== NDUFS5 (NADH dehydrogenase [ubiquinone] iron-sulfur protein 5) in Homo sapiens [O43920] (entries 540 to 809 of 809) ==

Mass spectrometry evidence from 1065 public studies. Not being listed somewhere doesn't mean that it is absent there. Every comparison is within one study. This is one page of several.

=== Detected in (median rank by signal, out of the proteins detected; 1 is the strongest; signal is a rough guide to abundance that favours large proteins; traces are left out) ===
* MAST109 cells: #4100 of 8700 (1 study)
* fibroblasts (Homo sapiens with Human betaherpesvirus 5): #3600 of 6900 (1 study)
* midbrain organoids: #3500 of 6300 (1 study)
* medulloblastoma tumor: #4000 of 8300 (1 study)
* MM6 cells: #3400 of 5900 (1 study)
* THP-1 macrophages (Homo sapiens with Vaccinia virus): #3700 of 7200 (1 study)
* osteosarcoma cells: #3700 of 7100 (1 study)
* tumor pericytes: #3300 of 5600 (1 study)
* PSN1 cells: #4200 of 8900 (1 study)
* LGG275 astrocytoma cells: #3200 of 5300 (1 study)
* pancreatic neuroendocrine neoplasm: #3700 of 7000 (1 study)
* renal proximal tubular epithelial cells (Homo sapiens with BK polyomavirus): #3900 of 7500 (1 study)
* gingival fibroblasts (Homo sapiens with Human alphaherpesvirus 1): #3200 of 5200 (1 study)
* mesangial cells: #3700 of 6800 (1 study)
* COR-L24 cells: #4100 of 8500 (1 study)
* Caco-2 cells: #3200 of 5200 (3 studies, 2300 to 3600)
* Caco-2 cells (Homo sapiens with Severe acute respiratory syndrome coronavirus 2): #3100 of 4900 (3 studies, 2300 to 3300)
* bone marrow mesenchymal stem cells: #3800 of 7100 (1 study)
* K029A cells: #3700 of 6600 (1 study)
* MDA-MB-468 cells: #3700 of 6700 (3 studies, 2500 to 3900)
* bronchial epithelial cells (Homo sapiens with Severe acute respiratory syndrome coronavirus 2): #3300 of 5400 (1 study)
* LPS141 cells: #3800 of 6600 (1 study)
* luminal progenitor cells: #3500 of 5800 (1 study)
* bronchial epithelial cells (Homo sapiens with Severe acute respiratory syndrome-related coronavirus): #3400 of 5400 (1 study)
* ERα-CALUX cells: #3200 of 4700 (1 study)
* NALM-6 cells: #4200 of 8100 (1 study)
* RC-K8 cells: #4100 of 7800 (1 study)
* A549 cells (Homo sapiens with Simian adenovirus Y25 with Severe acute respiratory syndrome coronavirus 2): #3700 of 6400 (1 study)
* HCCLM3 cells: #3600 of 5800 (1 study)
* fibroblasts (Homo sapiens with human cytomegalovirus): #3800 of 6600 (1 study)
* PL-21 cells: #3600 of 5700 (1 study)
* Mono-Mac-6 cells: #3700 of 6000 (1 study)
* vertebra bone marrow: #3600 of 5400 (1 study)
* HFFF-TERT fibroblasts (Homo sapiens with human cytomegalovirus): #3700 of 5800 (1 study)
* iPSC-derived myoblasts: #3700 of 5700 (1 study)
* bronchial epithelial cells: #3600 of 5500 (1 study)
* Hs 578T cells: #3700 of 5800 (1 study)
* HFFF2 cells: #4000 of 6700 (1 study)
* BT-20 cells: #4500 of 8100 (1 study)
* urothelial cells (Homo sapiens with BK polyomavirus): #4300 of 7500 (1 study)
* fibroblasts (Homo sapiens with Murine respirovirus): #4300 of 7300 (1 study)
* urothelial cells: #4400 of 7500 (1 study)
* AsPC-1 cells: #4200 of 6700 (1 study)
* synovial membrane: #4300 of 7000 (1 study)
* KM12L4a cells: #3900 of 5600 (1 study)
* iPSC-derived midbrain progenitor cells: #4200 of 6700 (1 study)
* HaCaT cells (Homo sapiens with Human alphaherpesvirus 1): #3900 of 5800 (1 study)
* HFFF2 cells (Homo sapiens with Human betaherpesvirus 5): #4400 of 6800 (1 study)
* U1 cells (Homo sapiens with Human immunodeficiency virus 1): #4300 of 6400 (1 study)
* Mast97 cells: #5000 of 8700 (1 study)
* RCC4 cells: #4300 of 6300 (1 study)
* placenta barrier model: #4600 of 7000 (1 study)
* GP2d cells: #4300 of 6200 (1 study)
* metastatic pancreatic ductal adenocarcinoma tumor: #4700 of 7000 (1 study)
* kidney tubular epithelial cells: #5800 of 9200 (1 study)
* NCI-H929 cells: #6000 of 8500 (1 study)

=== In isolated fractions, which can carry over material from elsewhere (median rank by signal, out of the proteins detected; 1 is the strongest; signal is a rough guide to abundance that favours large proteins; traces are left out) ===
* SK-N-AS cells, plasma membrane: #180 of 4400 (1 study)
* U2OS cells, mitochondria-enriched membranes: #200 of 3900 (1 study)
* HEK293T cells, mitochondria: #200 of 2800 (3 studies, 180 to 600)
* K562 cells, mitochondria insoluble fraction: #220 of 2700 (1 study)
* SK-N-BE(2)-C cells, plasma membrane: #300 of 4900 (1 study)
* skeletal muscle, mitochondria-enriched fraction: #160 of 1100 (1 study)
* HCT116 cells, mitochondria: #230 of 1900 (2 studies, 190 to 260)
* induced pluripotent stem cells, mitochondria-enriched membranes: #310 of 3300 (1 study)
* Kelly cells, plasma membrane: #330 of 3400 (1 study)
* substantia nigra, synaptosomes: #190 of 1100 (1 study)
* neuroblastoma xenograft, plasma membrane: #400 of 4300 (1 study)
* kidney tubulointerstitium, cellular fraction: #290 of 2000 (1 study)
* umbilical vein endothelial cells, mitochondria: #360 of 2900 (1 study)
* Jurkat cells, SMA-resistant membranes: #260 of 1500 (1 study)
* glomerulus, cellular fraction: #320 of 2300 (1 study)
* K562 cells, mitochondria: #410 of 3100 (1 study)
* substantia nigra, neuromelanin granules: #310 of 1800 (1 study)
* HEK293 cells, mitochondria: #400 of 2900 (5 studies, 160 to 620)
* U2OS cells, mitochondrial membranes: #450 of 3600 (1 study)
* K562 cells, SMA-resistant membranes: #210 of 710 (1 study)
* retina, RIPA buffer extract: #530 of 4600 (1 study)
* angular gyrus, Sarkosyl-soluble fraction: #540 of 4000 (1 study)
* fibroblasts, mitochondria-enriched membranes: #500 of 3100 (1 study)
* HEK293F cells, microsomes: #540 of 3500 (1 study)
* spinal cord, synaptoneurosomes: #680 of 5500 (1 study)
* lung, insoluble fraction: #360 of 1400 (1 study)
* iPSC-derived cardiac fibroblast matrix, decellularized extracellular matrix: #740 of 5700 (1 study)
* NB-EBC1 cells, plasma membrane: #700 of 5000 (1 study)
* HAP1 cells, mitochondria: #550 of 2700 (1 study)
* NLF cells, plasma membrane: #720 of 4300 (1 study)
* SH-SY5Y cells, plasma membrane: #750 of 4600 (1 study)
* IMR-90 cells, insoluble fraction: #940 of 7300 (1 study)
* brain white matter, myelin: #750 of 4600 (1 study)
* NCI-H358 tumoroids, extracellular matrix extract: #590 of 2500 (1 study)
* K562 cells, mitochondria soluble fraction: #580 of 2200 (1 study)
* KG-1a cells, SMA-resistant membranes: #650 of 2700 (1 study)
* fibroblasts, mitochondria: #630 of 2300 (1 study)
* MOLM-13 cells, mitochondria: #610 of 2100 (1 study)
* kidney organoids, cellular fraction: #860 of 4100 (1 study)
* IMR-5 cells, plasma membrane: #900 of 4500 (1 study)
* kidney organoids, extracellular matrix: #830 of 3500 (1 study)
* NCCIT cells, membranes: #840 of 3400 (1 study)
* U2OS cells, chromatin: #810 of 3100 (1 study)
* fetal cortex cerebroids, soluble ECM fraction: #800 of 2800 (1 study)
* IMR-90 cells, soluble fraction: #1400 of 7100 (1 study)
* retinal pigment epithelium, mitochondria-enriched fraction: #1100 of 4100 (1 study)
* HEK293F cells, nucleus: #1200 of 5100 (1 study)
* NGP cells, plasma membrane: #1300 of 5500 (1 study)
* engineered vascular tissue, soluble extract: #1600 of 8100 (1 study)
* BLaER1 cells, chromatin: #1400 of 4800 (1 study)
* NBL-S cells, plasma membrane: #1400 of 4800 (1 study)
* cerebral cortex, microvessels: #1700 of 6100 (1 study)
* foreskin fibroblasts, cytoplasm: #1700 of 5900 (1 study)
* angular gyrus, sarkosyl-insoluble fraction: #2200 of 7500 (1 study)

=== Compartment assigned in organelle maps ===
* mitochondrion: U2OS cells, NCI-H1568 cells, NCI-H1975 cells, NCI-H2009 cells, NCI-H727 cells, Flp-In 293 cells, MRC-5 cells, HFFF2 cells, fibroblasts, liver, HEK293 cells, SGBS adipocytes, THP-1 cells, iNeurons, iPSC-CMs, A549 cells

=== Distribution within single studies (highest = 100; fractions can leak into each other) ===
* autonomic ganglia cancer cell lines 100, haematopoietic and lymphoid cancer cell lines 65, pleura cancer cell lines 58, bone cancer cell lines 56, down to kidney cancer cell lines 35
* SK-BR-3 cells 100, LCC2 cells 81, HCC1187 cells 73, MCF7 cells 62, down to HCC1937 cells 44
* HCC1419 cells 100, T47D cells 85, MCF7 cells 74, SUM149PT cells 73, down to BT-20 cells 44
* MOLM-13 cells 100, EOL-1 cells 94, OCI-AML3 cells 85, HL-60 cells 83, down to ML-2 cells 8
* MOLT-14 cells 100, MN-60 cells 98, MHH-CALL-4 cells 96, CCRF-HSB-2 cells 93, down to LC4-1 cells 40
* KYSE-270 cells 100, TT cells 64, SU.86.86 cells 50, COR-L24 cells 34
* fractions of trophectoderm stem cells: nanovesicles 100, whole 47
* HepG2 cells 100, SNU-387 cells 56, HuH-1 cells 45, PLC/PRF/5 cells 40, down to PH5CH hepatocytes 24
* SK-MEL-2 cells 100, NCI-H2030 cells 91, MCF7 cells 87, NCI-H1975 cells 84, down to LPS141 cells 35
* PANC-1 cells 100, HPAC cells 79, MIA PaCa-2 cells 54, Panc 10.05 cells 42, down to SW1990 cells 8
* HepG2 cells 100, SNU-387 cells 56, HuH-1 cells 45, PLC/PRF/5 cells 40, down to PH5CM-LTb1 cells 20
* MCF10A cells 100, BT-549 cells 46, MDA-MB-231 cells 19
* fractions of MDA-MB-231 cells: blebbisomes 100, motile vesicles 67, large extracellular vesicles 23

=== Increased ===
* human 1BR3-hTERT immortalized fibroblasts; 6 Gy irradiation (48 h) vs untreated, in PBRM1 knockout cells: 1.6x (n=2)
* human A1847 ovarian cancer cells; thalidomide-degrader-resistant vs parental: 1.7x (n=4)
* human A549 cells; PR8 virus with NS1 F103/M106 infection vs mock: 1.6x (n=6)
* human ASC/TERT1 adipose-derived mesenchymal stem cells carrying an empty vector; osteogenic induction for 14 days vs growth medium (day 0), mock control cells: 2.1x (n=3)
* primary human brain astrocytes cultured from healthy cortical tissue; HIV-1 and SARS-CoV-2 co-infection vs mock: 1.5x (n=3)
* human bone marrow-derived mesenchymal stromal cells expanded in culture; adipogenic differentiation (14 days) vs undifferentiated: 2.4x (n=5)
* human pluripotent stem cell-derived cardiac organoids; directed maturation protocol vs serum-free protocol: 1.5x (n=4)
* 10-week cortical organoids differentiated from human induced pluripotent stem cells vs human induced pluripotent stem cells (UCLiOO017-A-1 line); cortical organoids (IDMA medium) vs undifferentiated iPSCs: 2.2x (n=3)
* adipocytes differentiated in culture from stromal vascular fraction cells of human subcutaneous adipose tissue; rosiglitazone vs solvent control: 2.3x (n=7)
* human gingival fibroblasts cultured in vitro; HSV-1 infection 36 h vs 0 h: 1.6x (n=3)
* human gingival fibroblasts cultured in vitro; HSV-1 infection 48 h vs 0 h: 1.5x (n=3)
* human gingival fibroblasts cultured in vitro; HSV-1 infection 72 h vs 0 h: 1.7x (n=3)
* human GSC456 glioblastoma stem cells; YRDC knockdown vs control knockdown, both in high threonine medium: 1.8x (n=4)
* human Flp-In T-REx HEK293 cells inducibly expressing V5-FLAG-tagged GCase or empty vector; E326K GCase overexpression vs empty vector: 1.7x (n=2)
* human HEK293 cells; alternative oxidase expression vs none, in COX4I1/COX4I2 knockout cells: 3.1x (n=3, technical repeats)
* human HEK293 cells; alternative oxidase expression vs none, in COX6B1 knockout cells: 3.5x (n=3, technical repeats)
* human HEK293 cells; AOX expression in COX6B1 knockout vs COX6B1 knockout: 2x (n=3)
* human HEK293T cells; cysteine-free vs cysteine-containing medium, non-targeting siRNA: 1.5x (n=3)
* differentiated human HepaRG hepatocyte-like cells; high-dose deoxynivalenol vs DMSO vehicle: 1.5x (n=4)
* NP-40-insoluble fraction of human IMR90 lung fibroblasts; replicative senescent vs proliferative: 1.9x (n=4)
* NP-40-insoluble fraction of human IMR90 lung fibroblasts; replicative senescent vs proliferative, both ATP-supplemented: 2x (n=4)
* H9 human embryonic stem cells differentiating into induced neurons by NGN2 induction; day 1 vs day 0 of neuronal differentiation: 2x (n=2)
* H9 human embryonic stem cells differentiating into induced neurons by NGN2 induction; day 2 vs day 0 of neuronal differentiation: 2.1x (n=2)
* H9 human embryonic stem cells differentiating into induced neurons by NGN2 induction; day 4 vs day 0 of neuronal differentiation: 2.6x (n=2)
* H9 human embryonic stem cells differentiating into induced neurons by NGN2 induction; day 6 vs day 0 of neuronal differentiation: 2.2x (n=2); this study has 3 more such comparisons
* human iPSC-derived NGN2-induced glial-free excitatory neurons (igNeurons) differentiated from iPSCs; 9 days of differentiation vs undifferentiated iPSCs: 1.6x (n=3)
* human iPSC-derived NGN2-induced glial-free excitatory neurons (igNeurons) differentiated from iPSCs; day 40 neurons vs undifferentiated iPSCs: 3.6x (n=3)
* human iPSC-derived cells carrying doxycycline-inducible NGN2, cultured feeder-free; day 7 of neuronal induction vs undifferentiated iPSCs: 2x (n=3)
* human iPSC-derived cells carrying doxycycline-inducible NGN2, cultured feeder-free; day 14 of neuronal induction vs undifferentiated iPSCs: 1.6x (n=3)
* human iPSC-derived cardiomyocytes; day 60 vs day 5 of maturation, wild type: 3.6x (n=3)
* human iPSC-derived cardiomyocytes; day 60 vs day 5 of maturation, cTnC D65A mutant: 1.9x (n=3)
* human induced pluripotent stem cells differentiated into keratinocytes in culture; day 17 of differentiation vs day 0: 1.6x (n=5)
* human KOLF2.1J iPSCs differentiated into neurons in culture; day 7 of neuronal differentiation vs undifferentiated iPSCs: 3.1x (n=5)
* human KOLF2.1J iPSCs differentiated into neurons in culture; day 10 of neuronal differentiation vs undifferentiated iPSCs: 2.7x (n=5)
* human KOLF2.1J iPSCs differentiated into neurons in culture; day 14 of neuronal differentiation vs undifferentiated iPSCs: 2.8x (n=5)
* human KOLF2.1J iPSCs differentiated into neurons in culture; day 21 of neuronal differentiation vs undifferentiated iPSCs: 2.6x (n=5)
* human KOLF2.1J iPSCs differentiated into neurons in culture; day 28 of neuronal differentiation vs undifferentiated iPSCs: 2.3x (n=5)
* human NGN3-inducible iPSC-derived neurons (NGN3m line) differentiated in culture; day 5 vs day 0 of doxycycline-induced NGN3 differentiation: 1.9x (n=3)
* human NGN3-inducible iPSC-derived neurons (NGN3m line) differentiated in culture; day 5 vs day 3 of doxycycline-induced NGN3 differentiation: 1.8x (n=3)
* human Ff-I01 iPSCs differentiated into hepatocyte-like cells in 2D culture; day 7 of differentiation vs day 0 iPSCs: 1.5x (n=3)
* human Ff-I01 iPSCs differentiated into hepatocyte-like cells in 2D culture; day 11 of differentiation vs day 0 iPSCs: 1.5x (n=3)
* human Ff-I01 iPSCs differentiated into hepatocyte-like cells in 2D culture; day 13 of differentiation vs day 0 iPSCs: 2x (n=3)
* human Ff-I01 iPSCs differentiated into hepatocyte-like cells in 2D culture; day 17 of differentiation vs day 0 iPSCs: 2.9x (n=2)
* human Ff-I01 iPSCs differentiated into hepatocyte-like cells in 2D culture; day 21 of differentiation vs day 0 iPSCs: 1.7x (n=3)
* human K029A melanoma cells; chronic BRAF-inhibitor resistant vs parental, both DMSO-treated: 1.5x (n=3)
* human K562 cells with SNORD127 gene inactivated; PMA vs untreated, in SNORD127-inactivated cells: 3.2x (n=3)
* human K562 cells with SNORD98 gene inactivated; PMA vs untreated, in SNORD98-inactivated cells: 1.8x (n=4)
* human K562 cells with SNORD91A gene inactivated; PMA vs untreated, in SNORD91A-inactivated cells: 1.6x (n=4)
* immortalized human KM155C25 skeletal muscle satellite cells; differentiation day 1 (24 h) vs proliferating myoblasts (day -1): 1.3x (n=3)
* immortalized human KM155C25 skeletal muscle satellite cells; differentiation day 2 (48 h) vs proliferating myoblasts (day -1): 1.3x (n=3)
* immortalized human KM155C25 skeletal muscle satellite cells; differentiation day 3 (72 h) vs proliferating myoblasts (day -1): 1.4x (n=3)
* immortalized human KM155C25 skeletal muscle satellite cells; differentiation day 4 (96 h) vs proliferating myoblasts (day -1): 1.4x (n=3)
* human LNCaP prostate cancer cells vs human RWPE-1 benign prostate epithelial cells; LNCaP prostate cancer cells vs benign RWPE-1 cells, both in MEM: 1.5x (n=3)
* human MCF-7 breast cancer cells FACS-sorted from 3D spheroids; co-culture with neural progenitor cells vs spheroids alone: 1.4x (n=4)
* human MDA-MB-231 breast cancer cells; palbociclib (7 days) vs DMSO, in serum-containing medium: 1.4x (n=2)
* human MDA-MB-231 breast cancer cells; palbociclib (7 days) vs DMSO, serum-free medium for the last 24 h: 1.5x (n=3)
* WHO grade I meningioma tumour tissue from patients; formalin-fixed paraffin-embedded vs fresh frozen preservation: 1.7x (n=8)
* human MOLM-14 acute myeloid leukemia cells; 100 nM crenolanib vs DMSO control: 1.4x (n=3)
* human NB1 neuroblastoma cells; ALKAL2 with lorlatinib vs ALKAL2 alone, 24 h: 1.3x (n=2)
* human OPM2 multiple myeloma cells; 100 nM carfilzomib (4 h) vs DMSO: 1.5x (n=3)
* human OPM2 multiple myeloma cells; 3 nM carfilzomib (16 h) vs DMSO: 1.7x (n=3)
* pancreatic cells differentiated in vitro from human embryonic stem cell line HUES8; day 59 duct-like organoids vs day 13 pancreatic progenitors: 1.9x (n=3)
* human PaTu-8902 pancreatic cancer cells; 500 nM brequinar (7 days) vs DMSO: 1.7x (n=3)
* human PaTu-8902 pancreatic cancer cells; 5 uM brequinar (7 days) vs DMSO: 1.5x (n=3)
* human SH-SY5Y neuroblastoma cells; retinoic acid in 10% FBS for 6 days vs undifferentiated: 1.9x (n=3)
* vastus lateralis skeletal muscle of adult men; long-term endurance training vs untrained, in men: 1.4x (n=9)
* vastus lateralis skeletal muscle of adult women; long-term endurance training vs untrained, in women: 1.4x (n=8)
* full-thickness skin biopsies from leg wounds of healthy older adults; 2 days after wounding vs 1 day after wounding: 1.8x (n=14)
* patient-derived SU-DIPGXIII diffuse midline glioma cells; FB23-2 (8 µM, 24 h) vs DMSO: quantified only in FB23-2 (n=3)
* human SW620 colorectal adenocarcinoma cells vs human SW480 colorectal adenocarcinoma cells; SW620 vs SW480 cells: 1.6x (n=3)
* intact dorsal forebrain-enriched telencephalic organoids grown from human H9 embryonic stem cells; day 60 vs day 40: 1.4x (n=3)
* PMA-differentiated human THP-1 macrophages; MVA infection (12 h) vs mock-infected (12 h): 1.3x (n=2)
* PMA-differentiated human THP-1 macrophages; MVA infection with cytosine arabinoside (12 h) vs mock-infected (12 h): 1.3x (n=2)
* PMA-differentiated human THP-1 macrophages vs human THP-1 cells; PMA-differentiated M0 macrophages vs undifferentiated THP-1 monocytes: 1.6x (n=3)

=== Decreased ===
* adrenal gland tissue from children; adrenocortical tumour vs normal adrenal tissue: 1.8x (n=32)
* primary B cells isolated from human peripheral blood and cultured; EBV infection (28 days) vs uninfected: 1.4x (n=3)
* human BT-549 breast cancer cells vs human MCF-10A breast epithelial cells; BT-549 triple-negative breast cancer cells vs non-tumorigenic MCF-10A cells: 2.2x (n=9)
* cultured human cancer cells; IMT1 (48 h) vs untreated: 2.4x (n=5)
* cultured human cancer cells; IMT1 (96 h) vs untreated: 4.5x (n=5)
* colorectal adenocarcinoma tissue of colorectal cancer patients vs colonic mucosa of colorectal cancer patients; colorectal adenocarcinoma vs matched benign colonic mucosa: 1.7x (n=15)
* human DU145 prostate cancer cells; GC7 vs untreated: 1.5x (n=3)
* human HCT116 colorectal cancer cells; CSC-enriched spheroids in serum-free 3D culture vs adherent parental cells in serum-containing medium: 7x (n=3)
* left ventricular heart tissue of humans; Barth syndrome vs non-failing donors: 3.5x (n=13)
* human HEK293 cells; MRPS27 knockout vs wild type: quantified only in wild-type (n=4)
* human HEK293 Flp-In T-REx cells; ATP5MG-tFT expression vs no fusion protein: 1.7x (n=4)
* mitochondria isolated from human HEK293 cells; GTPBP8 knockout vs wild type: 9.8x (n=3)
* human HEK293 cells; COX6B1 knockout vs wild type: 3.3x (n=3)
* human HEK293 cells; ATP5F1B knockout vs wild type: 4.1x (n=3)
* human HEK293 cells; SDHA knockout vs control: 2.4x (n=3)
* human HEK cells with inducible His-tagged AFG3L2; doxycycline-induced wild-type AFG3L2 vs uninduced (DMSO): 1.5x (n=5)
* mitochondria isolated from human HEK293T cells; CRISTA (SMIM26) knockout vs scramble control: 1.5x (n=4)
* human HEK293T cells; NDUFAF1 knockout vs wild type: 3.1x (n=3)
* human HEK293T cells; NDUFB10 knockout vs wild type: 4x (n=3)
* human HEK293T cells; TIMMDC1 knockout vs wild type: 4.5x (n=3)
* human HEK293T cells; 10-fold excess cysteine vs complete medium (24 h): 1.5x (n=4)
* human HT-1080 fibrosarcoma cells; elesclomol with CuCl2 vs vehicle (DMSO): 1.4x (n=3)
* lysosomes isolated by Lyso-IP from human K562 CRISPRi cells (total lysosomal extract); MYLIP knockdown vs non-targeting control: 1.3x (n=3)
* lysosomes isolated by Lyso-IP from human K562 CRISPRi cells (total lysosomal extract); ATP6V1E1 knockdown vs non-targeting control: 1.3x (n=3)
* kidney organoids differentiated from human induced pluripotent stem cells; day 34 vs day 22 of differentiation: 1.5x (n=3)
* liver tissue from patients with hepatocellular carcinoma; hepatocellular carcinoma tumor vs adjacent non-tumor tissue: 2.9x (n=124)
* human MDA-MB-231 triple-negative breast cancer cells; TR-57 (150 nM, 48 h) vs DMSO vehicle: 2.7x (n=11)
* human MDA-MB-231 breast cancer cells vs human MCF-10A breast epithelial cells; MDA-MB-231 triple-negative breast cancer cells vs non-tumorigenic MCF-10A cells: 5.3x (n=9)
* human MO3.13 oligodendroglial cell line; PMA vs untreated: 1.5x (n=3)
* formalin-fixed paraffin-embedded pancreas tissue from people; pancreatic ductal adenocarcinoma vs normal: 1.9x (n=9)
* human ReNcell neural stem cells differentiated into neurons; day 18 vs day 0 of neuronal induction, 3D culture: 1.8x (n=2)
* human induced pluripotent stem cell-derived retinal pigment epithelium monolayers; 48 h after enzymatic dissociation vs undissociated monolayer: 1.3x (n=3)
* human SH-SY5Y neuroblastoma cells; differentiation for 10 days vs undifferentiated, wild type: 1.5x (n=3)
* human SUM159 breast cancer cells; MZ1-resistant vs parental: 1.6x (n=4)
* human U251 glioblastoma cells under continuous temozolomide treatment; temozolomide for 21 days vs untreated: 1.7x (n=5)
* human WERI-RB1 retinoblastoma cells; etoposide-resistant WERI-ETOR vs parental WERI-RB1: 1.6x (n=5)

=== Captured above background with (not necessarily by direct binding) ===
* anti-FLAG pull-downs from human cultured cells; TMEM126A-Flag pull-down vs wild-type control, digitonin: 4.2x (n=3)
* streptavidin pull-downs from human cultured cells expressing BirA*-Flag fusions; PHB2-BirA*-Flag pull-down vs BirA*-Flag alone: 9.7x (n=3)
* streptavidin pull-downs of mitochondrial fractions from human cultured cells expressing TurboID (BF) fusions; NDUFA9 pull-down vs mitochondrial-targeted control, empty vector, DMSO: 3.3x (n=3)
* streptavidin bead pull-downs from lysates of differentiated human KM571 muscle cells; 2'MOE phosphorothioate SSO pull-down vs beads alone: 3.7x (n=3)
* streptavidin bead pull-downs from lysates of differentiated human KM571 muscle cells; tcDNA TSB-T3 pull-down vs beads alone: 4x (n=3)
* immunoprecipitates from human HCT116 colon carcinoma cells; anti-p62 immunoprecipitation vs IgG control, trisomy 13 cells with bafilomycin A1: quantified only in 13/3 p62 BafA1 (n=4)
* anti-FLAG pull-downs from human HEK293 cells; FLAG-SFXN4 pull-down vs control pull-down: 3.3x (n=3)
* Strep pull-downs from human HEK Flp-In T-REx cells expressing MIA40-Strep vs Strep pull-downs from human HEK Flp-In T-REx cells expressing no bait (mock); MIA40-Strep pull-down vs mock control pull-down: quantified only in MIA40-Strep (n=8)
* antibody-guided proximity-labeling pull-downs from human HEK293T cells; anti-SSBP1 antibody vs control IgG: quantified only in SSBP1 antibody (n=3)
* antibody-guided proximity-labeling pull-downs from human HEK293T cells; anti-TOMM20 antibody vs control IgG: 5x (n=3)
* anti-FLAG pull-downs from human HEK293T cells; NDUFAB1-FLAG pull-down vs wild-type control pull-down: 4x (n=3)
* anti-His pull-downs from human HEK293T Flp-In T-REx cells after DSP cross-linking and digitonin lysis; AFG3L2-His pull-down vs cells without His-tagged bait: 6.4x (n=4)
* anti-His pull-downs from human HEK293T Flp-In T-REx cells after DSP cross-linking and digitonin lysis; AFG3L2 E408Q-His pull-down vs cells without His-tagged bait: 4.8x (n=4)
* GFP-Trap pull-downs from lentivirally transduced human HUVECs; mEGFP-SEC22B pull-down vs mEGFP alone pull-down: 24x (n=3)
* human Group 3 medulloblastoma cells; NDP52 IP vs control IP, both irradiated: 2.2x (n=3)

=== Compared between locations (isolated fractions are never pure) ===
* Homo sapiens; embryonal carcinoma cells vs foreskin fibroblasts: 1.8x lower (n=3)
* extracellular vesicles isolated by density gradient from postmortem brain tissue of individuals with Alzheimer's disease; density fraction 4 (endo-lysosomal-enriched EVs) vs fraction 1 (plasma membrane-enriched EVs): 1.9x higher (n=8)
* extracellular vesicles isolated by density gradient from postmortem brain tissue of individuals with Alzheimer's disease; density fraction 7 (mitochondria-enriched EVs) vs fraction 4 (endo-lysosomal-enriched EVs): 11x higher (n=8)
* extracellular vesicles isolated by density gradient from postmortem brain tissue of individuals with Alzheimer's disease; density fraction 8 vs fraction 1: 61x higher (n=5)
* Homo sapiens CD4+ T cells; membrane/organelle fraction vs cytosol, resting cells: 7.4x higher (n=3)
* Homo sapiens; embryonic stem cells vs foreskin fibroblasts: 2.4x lower (n=3)
* Homo sapiens plasma membrane; HBMEC/ciB vs hCMEC/D3 plasma membrane: 1.8x lower (n=3)
* Homo sapiens; HCT116 vs HCT15 cells, both with BSA vehicle: 2x higher (n=6)
* Homo sapiens HEK293F cells; nuclear fraction vs cytoplasmic fraction: 5.6x higher (n=4)
* Homo sapiens; hepatic stellate cells vs hepatocytes: 3.3x lower (n=3)
* Homo sapiens; HepG2 cells vs PH5CH hepatocytes: 4.1x higher (n=3)
* Homo sapiens; HUVECs vs iPSCs: 2.4x higher (n=3)
* Homo sapiens; liver sinusoidal endothelial cells vs hepatocytes: 2.5x lower (n=3)
* Homo sapiens; low-density vs normal-density neutrophils, both from G-CSF-treated donors: 19x higher (n=6)
* extracellular vesicles from human MDA-MB-231 breast cancer cells; MoVes vs small EVs: quantified only in MoVes (n=3)
* human neural stem cells; nucleus vs whole cell input: 1.6x lower (n=4)
* Homo sapiens; hSYN1::dTomato+ neurons vs SOX2::EGFP+ progenitors at day 40: 1.8x higher (n=3)
* Homo sapiens; hSYN1::dTomato+ neurons vs SOX2::EGFP+ progenitors at day 60: 1.6x higher (n=3)
* Homo sapiens; hSYN1::dTomato+ neurons vs SOX2::EGFP+ progenitors at day 90: 1.3x higher (n=3)
* Homo sapiens; SCC-25 cells vs HSC-6 cells: 1.5x lower (n=3)
* laser-microdissected formalin-fixed post-mortem human brain tissue; white matter vs cortex in control brain: 2.6x lower (n=3)